# Bacteroides thetaiotaomicron BT_4474 – KamA family protein

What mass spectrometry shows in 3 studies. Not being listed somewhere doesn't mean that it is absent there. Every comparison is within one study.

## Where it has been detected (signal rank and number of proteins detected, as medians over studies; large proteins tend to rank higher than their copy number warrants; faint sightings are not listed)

- cultured cells — #1100 of 1900 (3 studies, 490 to 1200)

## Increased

- BT1221 (G6PDH) deletion vs wild type [whole cells of Bacteroides thetaiotaomicron VPI-5482]: 1.9-fold (n=6)
- rokA (glucokinase) deletion vs wild type [whole cells of Bacteroides thetaiotaomicron VPI-5482]: 2.3-fold (n=5)
- rokA deletion in ppGpp0 background vs ppGpp0 alone [whole cells of Bacteroides thetaiotaomicron VPI-5482]: 1.7-fold (n=6)